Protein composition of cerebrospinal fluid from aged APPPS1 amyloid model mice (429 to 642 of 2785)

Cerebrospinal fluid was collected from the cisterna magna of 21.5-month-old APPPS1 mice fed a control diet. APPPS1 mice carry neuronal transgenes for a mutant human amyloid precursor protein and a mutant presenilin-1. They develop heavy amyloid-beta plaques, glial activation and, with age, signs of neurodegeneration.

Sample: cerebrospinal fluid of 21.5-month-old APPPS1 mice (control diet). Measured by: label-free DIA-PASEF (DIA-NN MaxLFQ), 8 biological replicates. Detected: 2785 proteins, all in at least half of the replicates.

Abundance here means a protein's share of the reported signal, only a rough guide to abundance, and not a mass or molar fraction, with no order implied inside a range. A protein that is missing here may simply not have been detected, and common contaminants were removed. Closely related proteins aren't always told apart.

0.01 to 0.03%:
- Acan
- Acp1
- Acyp1
- Acyp2
- Adamts3
- Add1
- Ahnak
- AI182371
- Akr1a1
- Akr1b10
- Akr1b8
- Alcam
- Amy1
- Anxa2
- Anxa3
- Apcs
- Arf2
- Armh4
- Arpc4
- Arsb
- Asah2
- C1qtnf5
- C1ra
- C1s1
- C4bpa
- C6
- C7
- C8b
- C8g
- Cadm3
- Calb1
- Cald1
- Camk2a
- Cand1
- Cant1
- Capzb
- Cbr1
- Ccn2
- Cdc42
- Clic1
- Clic4
- Cltb
- Cntfr
- Coch
- Col3a1
- Colec12
- Comp
- Cotl1
- Cpn2
- Crp
- Csrp1
- Cst7
- Ctbs
- Ctsc
- Ctsh
- Ctso
- Cxcl16
- Cycs
- D430041D05Rik
- Dag1
- Dlk1
- Dner
- Dnm1l
- Dpp7
- Dpysl2
- Dstn
- Ecrg4
- Edn3
- Eef1g
- Eif4a2/Eif4a1
- Eif5a
- F13a1
- Fabp4
- Fam20c
- Fgfr3
- Ftl1
- Fuca1
- Galm
- Galnt16
- Ganab
- Gap43
- Gas6
- Gda
- Gdf11
- Gpr158
- Gpx1
- Grhpr
- Gstt1
- H2-Q10
- Hcrt
- Heg1
- Hnrnpa2b1
- Hnrnpc
- Hsp90b1
- Ids
- Ifnar2
- Ighv5-16
- Ighv5-9-1
- Ighv6-3
- Igkv1-135
- Igkv4-59
- Igkv5-48
- Igkv8-24
- Iglc1
- Iglc2
- Iglv1
- Impa1
- Isg15
- Itih1
- Klk6
- L1cam
- Lamb2
- Lamc1
- Lamp2
- Lbp
- Lcat
- Lifr
- Lman2
- Lrrc4b
- Lrrn1
- Lynx1
- Lyve1
- Manf
- Map4
- Marcks
- Megf9
- Mia
- Minpp1
- Mmp2
- Msn
- Mup13
- Mup20
- Myh9
- Naxe
- Ncan
- Ndrg2
- Nedd8
- Nefh
- Negr1
- Neo1
- Nrgn
- Nsfl1c
- Oat
- Olfml3
- Orm2
- P4hb
- Pafah1b1
- Pfn2
- Pgd
- Pglyrp2
- Pgp
- Phpt1
- Pla2g15
- Plod1
- Plxnb2
- Pnoc
- Pnp
- Pon1
- Ppib
- Prdx4
- Prrt3
- Psma4
- Psma6
- Psmb6
- Psmb8
- Psme2
- Ptma
- Ptms
- Ptprn
- Qdpr
- Rarres2
- Rgmb
- Rhoc/Rhoa
- Rnaset2a/Rnaset2b
- Rpl14
- Rpl18
- Rpl26
- Rpl27a
- Rpl4
- Rps12
- Rps18
- Rps25
- Rps6
- Scube1
- Sema6d
- Septin7
- Serpina10
- Shisa5
- Shisa6
- Slitrk1
- Sod2
- Sord
- Spock3
- Sptbn1
- Sqstm1
- Stip1
- Syn1
- Taldo1
- Tgfbr3
- Tgm2
- Tgoln1
- Tkt
- Tmem132a
- Tpm4
- Tpt1
- Ube2n
- Ube2v1/Ube2v2
- Ubqln2
- Vcl
- Wdr1
- Wfikkn2
- Xxylt1
- Ybx3
- Ywhah